Title: BV898_13712 (U5 small nuclear ribonucleoprotein 200 kDa helicase) in Hypsibius exemplaris [A0A1W0W9Z6]

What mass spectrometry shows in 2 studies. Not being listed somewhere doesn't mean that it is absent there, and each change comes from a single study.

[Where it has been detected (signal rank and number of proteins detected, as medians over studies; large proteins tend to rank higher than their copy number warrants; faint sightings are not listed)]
- whole body	#120 of 2000 (1 study)
- whole organism	#380 of 2700 (1 study)

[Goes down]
- 500 Gy gamma irradiation with 18 h recovery vs untreated [whole adult Hypsibius exemplaris tardigrades]: 2-fold (n=3)